# Polar metabolites identified in Komagataella phaffii yeast cells by HILIC LC-MS/MS

Komagataella phaffii, formerly known as Pichia pastoris, is a methylotrophic yeast widely used to produce recombinant proteins. Cell extracts were separated on an amide hydrophilic-interaction column, which retains small polar compounds such as amino acids. They were then analysed by tandem mass spectrometry in positive ion mode. Compounds were named by matching their fragment spectra to reference libraries, so the list covers only a small part of the cell's metabolites.

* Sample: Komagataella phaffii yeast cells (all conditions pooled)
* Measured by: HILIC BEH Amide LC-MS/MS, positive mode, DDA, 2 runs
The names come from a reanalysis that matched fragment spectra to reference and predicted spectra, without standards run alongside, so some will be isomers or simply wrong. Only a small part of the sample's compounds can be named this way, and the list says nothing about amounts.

Arginine: seen in 2 of 2 runs; Aspartic acid: seen in 2 of 2 runs; Citrulline: seen in 2 of 2 runs; Glutamic acid: seen in 2 of 2 runs; Histidinol: seen in 2 of 2 runs; Methionine: seen in 2 of 2 runs; Methionine sulfoxide: seen in 2 of 2 runs; Glutamine: seen in 1 of 2 runs; Glycerophosphocholine: seen in 1 of 2 runs.

Most identifications are amino acids and related nitrogen metabolites, including arginine and its precursor citrulline, glutamate, glutamine and aspartate. Histidinol is an intermediate of histidine biosynthesis. Methionine sulfoxide can arise partly from oxidation of methionine during sample handling.